## Pseudomonas aeruginosa CTP synthase (pyrG) [Q9HXZ4]

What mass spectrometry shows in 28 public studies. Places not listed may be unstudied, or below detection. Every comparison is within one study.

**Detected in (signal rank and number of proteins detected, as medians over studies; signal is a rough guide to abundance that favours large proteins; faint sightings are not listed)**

- cultured cells (Pseudomonas aeruginosa with Pseudomonas phage phiKZ) | no. 140 of 3000 (2 studies, 86 to 200)
- cultured cells | no. 180 of 2600 (21 studies, middle half 130 to 210)
- intracellular in epithelial cells (Pseudomonas aeruginosa with Homo sapiens) | no. 250 of 4200 (1 study)
- cultured cells (Pseudomonas aeruginosa with Pseudomonas phage WCHPA-P1) | no. 240 of 3400 (1 study)
- pellicle biofilm | no. 810 of 1800 (1 study)

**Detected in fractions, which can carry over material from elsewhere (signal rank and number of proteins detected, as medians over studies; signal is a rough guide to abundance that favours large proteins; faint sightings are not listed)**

- cultured cells, soluble fraction | no. 120 of 2200 (1 study)
- cultured cells, cell surface | no. 87 of 930 (1 study)
- cultured cells, culture medium | no. 91 of 590 (1 study)
- cultured cells, membranes | no. 350 of 3600 (1 study)
- cultured cells, polyphosphate granule-enriched pellet | no. 180 of 720 (1 study)
- cultured cells, extracellular vesicles | no. 330 of 1800 (1 study)

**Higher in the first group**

- oxaborole-resistant mutant 5 vs wild type, in Pseudomonas aeruginosa cultured in LB medium to early stationary phase: 1.7-fold (n=4)
- oxaborole-resistant mutant 7 vs wild type, in Pseudomonas aeruginosa cultured in LB medium to early stationary phase: 1.6-fold (n=4)
- oxaborole-resistant mutant 10 vs wild type, in Pseudomonas aeruginosa cultured in LB medium to early stationary phase: 1.8-fold (n=4)
- oxaborole-resistant mutant 11 vs wild type, in Pseudomonas aeruginosa cultured in LB medium to early stationary phase: 1.7-fold (n=4)
- nutrient-replete growth vs 48 h nitrogen starvation, in Pseudomonas aeruginosa UCBPP-PA14 cells in MOPS minimal medium: 1.9-fold (n=4)